# Frataxin, mitochondrial (FXN) in Homo sapiens (entries 1 to 228 of 456)

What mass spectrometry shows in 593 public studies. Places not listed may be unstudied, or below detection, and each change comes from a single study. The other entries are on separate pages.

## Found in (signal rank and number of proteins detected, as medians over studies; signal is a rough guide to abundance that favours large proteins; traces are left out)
• intestinal epithelial cell monolayers  no. 320 of 5500 (1 study)
• HEK293T cells (Homo sapiens with Severe acute respiratory syndrome coronavirus 2)  no. 740 of 5200 (1 study)
• occipital artery  no. 790 of 4200 (1 study)
• blastocyst  no. 940 of 5800 (1 study)
• left ventricle myocardium  no. 650 of 2700 (3 studies, 300 to 990)
• heart left ventricle  no. 1000 of 5500 (3 studies, 730 to 1300)
• right ventricle myocardium  no. 750 of 2600 (1 study)
• teratoma  no. 880 of 3400 (1 study)
• iPSC-derived dopaminergic neurons  no. 1400 of 8800 (1 study)
• BT40 cells  no. 1100 of 4600 (1 study)
• left ventricle  no. 1100 of 5000 (5 studies, 960 to 2600)
• mobilized peripheral blood CD34+ cells  no. 1500 of 8300 (1 study)
• naive T cells  no. 1300 of 5400 (1 study)
• leukemic stem/progenitor cells  no. 1600 of 7800 (1 study)
• blood platelets  no. 1200 of 4100 (1 study)
• skeletal muscle  no. 1100 of 3000 (7 studies, 690 to 3500)
• 2-cell embryo  no. 1500 of 6100 (1 study)
• AMO-1 cells  no. 1500 of 5300 (1 study)
• interventricular septum  no. 1500 of 5400 (1 study)
• germinal vesicle oocytes  no. 1600 of 6000 (1 study)
• memory T cells  no. 1600 of 5500 (1 study)
• AGS cells  no. 1600 of 5300 (3 studies, 1400 to 4100)
• stem cell-derived islets  no. 1500 of 4700 (1 study)
• left atrium  no. 1600 of 5300 (1 study)
• temporal artery  no. 1400 of 4200 (1 study)
• Mast97 cells  no. 2100 of 8700 (1 study)
• type 1 skeletal muscle fibers  no. 980 of 1900 (1 study)
• HL-60 cells  no. 1700 of 5700 (3 studies, 920 to 2900)
• NT2 cells  no. 1800 of 6100 (2 studies, 1000 to 2600)
• hepatocyte-like cells  no. 1400 of 3300 (1 study)
• PSN1 cells  no. 2200 of 8900 (1 study)
• AML cells  no. 1700 of 5400 (2 studies, 1300 to 2200)
• A2780 cells  no. 2000 of 7300 (3 studies, 1400 to 4000)
• LS1034 cells  no. 2100 of 7900 (1 study)
• right atrium  no. 1800 of 5200 (2 studies, 1400 to 2100)
• hepatocytes  no. 1500 of 3500 (7 studies, 820 to 2400)
• hepatocyte spheroids  no. 1400 of 3200 (3 studies, 1100 to 1600)
• DLD-1 cells  no. 2000 of 6400 (4 studies, 1800 to 2500)
• primary hepatocytes  no. 1500 of 3300 (2 studies, 1200 to 1700)
• BeWo b30 cells  no. 1600 of 4000 (1 study)
• jejunal enteroids  no. 2100 of 6700 (1 study)
• skeletal muscle fibers  no. 1300 of 2400 (4 studies, 910 to 2100)
• MAST109 cells  no. 2500 of 8700 (1 study)
• conventional CD4+ T cells  no. 1400 of 3000 (1 study)
• DKFZ-BT40 cells  no. 2000 of 5600 (1 study)
• HGEK-16 gingival keratinocytes  no. 1500 of 3100 (1 study)
• induced regulatory T cells  no. 1600 of 3500 (1 study)
• SK-N-BE(2) cells  no. 2300 of 7600 (1 study)
• HepG2 cells  no. 2200 of 6400 (18 studies, middle half 1600 to 2800)
• H1975 cells  no. 1500 of 3000 (1 study)
• SW1463 cells  no. 2500 of 8600 (1 study)
• double-positive cells  no. 2100 of 5800 (1 study)
• CD4+ T cells  no. 2400 of 7700 (3 studies, 1200 to 2700)
• JHOC-5 cells  no. 2300 of 6900 (2 studies, 1900 to 2600)
• HGEK-16 gingival keratinocytes (Homo sapiens with Aggregatibacter aphrophilus)  no. 1600 of 3300 (1 study)
• HT-29 cells  no. 2600 of 9100 (3 studies, 2400 to 3300)
• heart  no. 1800 of 4200 (3 studies, 320 to 2000)
• SET-2 cells  no. 2100 of 5900 (1 study)
• HGEK-16 gingival keratinocytes (Homo sapiens with Aggregatibacter aphrophilus with Aggregatibacter actinomycetemcomitans)  no. 1600 of 3300 (1 study)
• CD8+ T cells  no. 1400 of 2600 (1 study)
• CD3+ T cells  no. 1500 of 3100 (1 study)
• rectal cancer  no. 1800 of 4000 (1 study)
• HGEK-16 gingival keratinocytes (Homo sapiens with Aggregatibacter actinomycetemcomitans)  no. 1600 of 3300 (1 study)
• IGROV1 cells  no. 2000 of 5200 (1 study)
• HD-MB03 cells  no. 1900 of 4300 (2 studies, 1400 to 2300)
• embryonic stem cells  no. 2400 of 7200 (5 studies, 1600 to 4000)
• HepAD38 cells  no. 1900 of 4400 (1 study)
• Huh7 cells (Homo sapiens with Severe acute respiratory syndrome coronavirus 2)  no. 2500 of 7600 (1 study)
• RPMI-8226 cells  no. 1900 of 4500 (2 studies, 1000 to 2900)
• MM1 cells  no. 2300 of 6400 (4 studies, 1700 to 3600)
• OV231 cells  no. 2500 of 7200 (1 study)
• neurons  no. 2200 of 5800 (1 study)
• lymphoma cell lines  no. 2800 of 9100 (1 study)
• OVCAR-3 cells  no. 2800 of 8700 (2 studies, 1600 to 3900)
• platelets  no. 1800 of 3600 (2 studies, 1600 to 1900)
• RC-K8 cells  no. 2600 of 7800 (1 study)
• regulatory T cells  no. 1700 of 3100 (1 study)
• HaCaT cells  no. 2800 of 9000 (2 studies, 2300 to 3400)
• HT-1080 cells  no. 2700 of 8200 (3 studies, 2500 to 4600)
• pluripotent stem cells  no. 2300 of 5600 (1 study)
• oocytes  no. 1300 of 1900 (1 study)
• type 2 skeletal muscle fibers  no. 1300 of 1900 (1 study)
• skin tumor  no. 2400 of 6500 (1 study)
• SK-OV-3 cells  no. 2100 of 4900 (1 study)
• endothelial colony forming cells  no. 2800 of 8300 (1 study)
• enteroids  no. 2400 of 6300 (1 study)
• KYSE-270 cells  no. 2800 of 8300 (1 study)
• KG-1a cells  no. 2400 of 6000 (1 study)
• hepatic progenitor cells  no. 1800 of 3400 (1 study)
• T cells  no. 1900 of 3700 (3 studies, 1800 to 2200)
• hippocampus  no. 2000 of 4100 (2 studies, 1500 to 2500)
• skin  no. 2300 of 5400 (1 study)
• peripheral blood mononuclear cells  no. 2400 of 6100 (4 studies, 2100 to 2800)
• pancreatic cancer cells  no. 2600 of 7000 (2 studies, 2100 to 3100)
• activated CD4+ T cells  no. 1800 of 3400 (1 study)
• HFFF2 cells (Homo sapiens with Human betaherpesvirus 5)  no. 2600 of 6800 (1 study)
• CHLA-266 cells  no. 1600 of 2700 (1 study)
• LOUCY cells  no. 1900 of 3600 (1 study)
• RKO cells  no. 2700 of 7300 (3 studies, 2500 to 3100)
• T2 cells  no. 2200 of 4700 (1 study)
• SW480 cells  no. 2900 of 8200 (4 studies, 1800 to 3300)
• sperm  no. 2200 of 5000 (5 studies, 1300 to 3500)
• 293T cells  no. 2800 of 7600 (1 study)
• KG-1 cells  no. 2500 of 6000 (1 study)
• ES-2 cells  no. 2200 of 4800 (1 study)
• peripheral blood leukocytes  no. 2000 of 4100 (1 study)
• EBC-1 cells  no. 2300 of 5000 (2 studies, 1100 to 3400)
• MCF10A cells  no. 2700 of 7300 (4 studies, 2400 to 3700)
• kidney organoids  no. 1900 of 3500 (1 study)
• HUVEC  no. 3000 of 8900 (2 studies, 2000 to 4000)
• DKFZ-BT66 cells  no. 2400 of 5700 (1 study)
• U2OS cells  no. 2700 of 7000 (10 studies, middle half 2600 to 3100)
• LNCaP cells  no. 2600 of 6300 (5 studies, 1400 to 4200)
• HEK293T cells  no. 2500 of 6000 (30 studies, middle half 1900 to 3400)
• C3A cells  no. 1900 of 3400 (1 study)
• KCNR cells  no. 3000 of 8700 (1 study)
• myocardium  no. 1700 of 2800 (1 study)
• 293T cells (Homo sapiens with Severe acute respiratory syndrome coronavirus 2)  no. 2900 of 7600 (1 study)
• THP-1 cells  no. 2300 of 4800 (5 studies, 690 to 4100)
• iPSC-derived cardiomyocytes  no. 2700 of 6500 (3 studies, 1100 to 3200)
• HEL cells  no. 2500 of 5500 (1 study)
• NIH:OVCAR-3 cells  no. 2300 of 4900 (1 study)
• LNCaP AI cells  no. 2700 of 6700 (1 study)
• cholangiocytes  no. 2900 of 7500 (1 study)
• keratinocytes  no. 2000 of 3700 (2 studies)
• pheochromocytoma cells  no. 2000 of 3600 (1 study)
• NB1 cells  no. 3100 of 8300 (2 studies, 2200 to 3900)
• N/TERT-1 keratinocytes  no. 2800 of 6900 (1 study)
• Ramos cells  no. 2700 of 6600 (3 studies, 1900 to 3200)
• MOLM-13 cells  no. 2600 of 5800 (3 studies, 590 to 3400)
• liver  no. 2400 of 4800 (14 studies, middle half 1700 to 2700)
• HFFF2 cells  no. 2800 of 6700 (1 study)
• KURAMOCHI cells  no. 2400 of 5100 (1 study)
• iPSC-derived podocytes  no. 2000 of 3400 (1 study)
• granulosa cells  no. 2200 of 4000 (4 studies, 1600 to 2700)
• EA.hy926 cells  no. 3000 of 7900 (2 studies, 2700 to 3400)
• acute myeloid leukemia cells  no. 2300 of 4300 (1 study)
• neutrophils  no. 2200 of 3900 (2 studies, 2000 to 2400)
• jejunal mucosa  no. 2800 of 6400 (1 study)
• prostate cancer cells  no. 3200 of 8400 (2 studies)
• right atrial appendage  no. 2200 of 3900 (1 study)
• valve interstitial cells  no. 3000 of 7600 (1 study)
• PLB-985 cells  no. 2700 of 5900 (1 study)
• MCF-7 cells  no. 3000 of 7400 (11 studies, middle half 2800 to 3800)
• OVSAHO cells  no. 2500 of 5000 (1 study)
• prefrontal cortex  no. 3300 of 8500 (1 study)
• adrenal gland  no. 2900 of 6900 (2 studies, 2500 to 3300)
• cerebellum  no. 2000 of 3300 (2 studies, 1500 to 2600)
• U251 cells  no. 2600 of 5400 (3 studies, 2300 to 3300)
• HMEC-1 cells  no. 2000 of 3300 (1 study)
• HBEC3-KT cells  no. 2400 of 4600 (1 study)
• mammary xenograft tumor (Homo sapiens with Mus musculus)  no. 3200 of 8100 (1 study)
• intestine  no. 1800 of 2600 (1 study)
• jejunal enterocytes  no. 2800 of 6200 (1 study)
• LS180 cells  no. 3700 of 11000 (1 study)
• SNU-C5 cells (Homo sapiens with Escherichia coli)  no. 3400 of 9100 (1 study)
• colorectal tumor  no. 3600 of 10000 (1 study)
• glioma stem cells  no. 3300 of 8500 (2 studies, 2100 to 4600)
• Jurkat cells  no. 3000 of 6800 (9 studies, middle half 2200 to 3600)
• cultured adipocytes  no. 2800 of 6000 (1 study)
• iPSC-derived microglia  no. 2900 of 6500 (1 study)
• UT-7 cells  no. 2800 of 5900 (1 study)
• hESC-derived organoids  no. 3100 of 7200 (1 study)
• TEX cells  no. 3000 of 6800 (1 study)
• SIG-M5 cells  no. 2800 of 5800 (1 study)
• soleus muscle  no. 2500 of 4700 (2 studies, 2400 to 2600)
• MV4-11 cells  no. 3000 of 6700 (5 studies, 2000 to 4300)
• PEO1 cells  no. 2900 of 6300 (1 study)
• SNU-C5 cells  no. 3300 of 8000 (1 study)
• cardiac endothelial cells  no. 3400 of 8400 (1 study)
• HCT116 cells  no. 2900 of 6300 (19 studies, middle half 2600 to 3800)
• MDA-MB-231 cells  no. 2900 of 6200 (11 studies, middle half 1800 to 4000)
• differentiated neurons  no. 2100 of 3200 (1 study)
• OCI-AML5 cells  no. 2900 of 5900 (1 study)
• aortic endothelial cells  no. 3500 of 8600 (1 study)
• RD cells  no. 3300 of 7700 (2 studies, 3200 to 3400)
• HEL92.1.7 cells  no. 2900 of 5800 (1 study)
• brain  no. 2800 of 5500 (2 studies, 1400 to 4100)
• OMM2.5 cells  no. 2200 of 3400 (1 study)
• skin mast cells  no. 2000 of 2900 (1 study)
• testis  no. 2900 of 5700 (1 study)
• LM3 cells  no. 2700 of 5300 (1 study)
• lung endothelial cells  no. 3500 of 8500 (1 study)
• frontal cortex  no. 2800 of 5500 (2 studies, 2000 to 3600)
• kidney endothelial cells  no. 3500 of 8500 (1 study)
• HEK293A cells  no. 2500 of 4400 (1 study)
• neural stem cells  no. 3500 of 8400 (2 studies, 2900 to 4000)
• U-87 MG cells  no. 3300 of 7400 (1 study)
• Huh7 cells  no. 3300 of 7600 (7 studies, 1700 to 4700)
• monocyte-derived macrophages  no. 2900 of 5800 (3 studies, 2100 to 3200)
• stem cell-derived cerebral organoids  no. 2900 of 5600 (1 study)
• HEK293 cells  no. 3200 of 7100 (28 studies, middle half 2200 to 3900)
• CuFi-5 cells  no. 2300 of 3700 (1 study)
• T-ALL cells  no. 3400 of 7500 (1 study)
• brain endothelial cells  no. 3600 of 8500 (1 study)
• SW620 cells  no. 3200 of 6500 (3 studies, 1600 to 3900)
• H460 cells  no. 3200 of 6500 (1 study)
• A549-ACE2 cells  no. 2900 of 5400 (2 studies, 2700 to 3000)
• IMR-90 cells  no. 3400 of 7500 (1 study)
• white matter  no. 3300 of 6900 (1 study)
• OE33 cells  no. 2900 of 5500 (1 study)
• fibroblasts  no. 3500 of 7600 (1 study)
• RS4;11 cells  no. 3000 of 5800 (1 study)
• telencephalic organoids  no. 3100 of 5900 (1 study)
• H441 cells  no. 3500 of 7700 (2 studies, 2900 to 4200)
• iPSC-derived midbrain dopaminergic neurons  no. 3300 of 6800 (2 studies, 2800 to 3800)
• U-937 cells  no. 3100 of 5800 (3 studies, 2500 to 4000)
• iPSC-derived myoblasts  no. 3000 of 5700 (1 study)
• colorectal cancer organoids  no. 3200 of 6200 (3 studies, 1400 to 3200)
• exocrine pancreas  no. 3100 of 5800 (2 studies, 2600 to 3600)
• Huh7 cells (Homo sapiens with MERS coronavirus)  no. 3400 of 6900 (1 study)
• SiHa cells (Homo sapiens with Human papillomavirus type 16)  no. 2500 of 3900 (1 study)
• skin fibroblasts  no. 2700 of 4500 (1 study)
• JeKo-1 cells  no. 3000 of 5500 (1 study)
• kidney  no. 2800 of 4700 (2 studies, 2100 to 3500)
• T24 cells  no. 3600 of 7700 (2 studies, 3300 to 3900)
• Kasumi-1 cells  no. 2900 of 5200 (2 studies, 2900 to 3000)
• A549-ACE2 cells (Homo sapiens with Severe acute respiratory syndrome coronavirus 2)  no. 3000 of 5400 (2 studies, 2700 to 3400)
• EGI-1 cells  no. 3100 of 5800 (1 study)
• LX-2 cells  no. 3500 of 7300 (2 studies, 2300 to 4700)
• K562 cells  no. 3200 of 6100 (16 studies, middle half 2800 to 3500)
• A549 cells  no. 3300 of 6500 (17 studies, middle half 3000 to 3900)
• skin organoid epidermis  no. 3400 of 7100 (1 study)
• H1299 cells  no. 3600 of 7500 (2 studies, 2700 to 4400)
• OCI-AML2 cells  no. 3000 of 5200 (2 studies, 2900 to 3000)
• CD34+ bone marrow cells  no. 2600 of 4100 (1 study)
• liver endothelial cells  no. 3800 of 8400 (1 study)
• kidney tubules  no. 2900 of 5000 (1 study)